# SYPL2 (Synaptophysin-like protein 2), Homo sapiens [Q5VXT5]

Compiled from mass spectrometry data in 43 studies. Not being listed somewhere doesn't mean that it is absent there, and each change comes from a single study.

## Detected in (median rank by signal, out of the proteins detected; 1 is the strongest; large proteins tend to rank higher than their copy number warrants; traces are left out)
- skeletal muscle fibers; no. 190 of 2200 (7 studies, 96 to 280)
- type 2 skeletal muscle fibers; no. 190 of 1900 (1 study)
- soleus muscle; no. 320 of 4700 (2 studies, 300 to 340)
- type 1 skeletal muscle fibers; no. 260 of 1900 (1 study)
- skeletal muscle; no. 330 of 2100 (16 studies, middle half 210 to 430)
- muscle-tendon tissue; no. 440 of 3000 (1 study)
- hTERT-BJ-5ta fibroblasts; no. 1000 of 2300 (1 study)
- left ventricle myocardium; no. 1600 of 2700 (1 study)
- right ventricle myocardium; no. 1800 of 2600 (1 study)
- left ventricle; no. 2800 of 5800 (2 studies, 2700 to 2900)
- heart; no. 2600 of 4300 (2 studies, 2500 to 2600)
- myocardium; no. 3100 of 6000 (1 study)
- heart left ventricle; no. 3700 of 6800 (2 studies, 2800 to 4700)
- thoracic aorta; no. 3800 of 6800 (1 study)
- head and neck squamous cell carcinoma tumor; no. 5800 of 9200 (1 study)

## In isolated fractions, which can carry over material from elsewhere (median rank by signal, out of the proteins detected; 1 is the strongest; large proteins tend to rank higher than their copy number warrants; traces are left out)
- skeletal muscle, mitochondria-enriched fraction; no. 220 of 1100 (1 study)

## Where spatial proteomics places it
- endoplasmic reticulum; HEK293 cells

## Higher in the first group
- Torin plus ATR inhibitor vs Torin alone — cultured human cells (FamC set) — 1.5-fold (n=4)
- Torin plus ATR inhibitor vs Torin alone — cultured human cells (FamB set) — 1.5-fold (n=4)
- replicative senescence vs proliferative — human IMR90 lung fibroblasts — quantified only in Senescent (n=4)
- replicative senescence vs proliferative, both treated with 8 uM Bortezomib for 4 h — human IMR90 lung fibroblasts — 3.1-fold (n=4)

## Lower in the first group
- MARCHF6 knockout vs non-targeting control — human HEK293T cells — 1.6-fold (n=3)
- HFrEF with right ventricular dysfunction vs non-failing donor hearts — left ventricular myocardium of human hearts — 2.1-fold (n=10)
- 10 µM TCBPA vs DMSO (8 days) — in vitro differentiated human SGBS adipocytes — 1.7-fold (n=4)
- 10 µM TCBPS vs DMSO (8 days) — in vitro differentiated human SGBS adipocytes — 2.1-fold (n=4)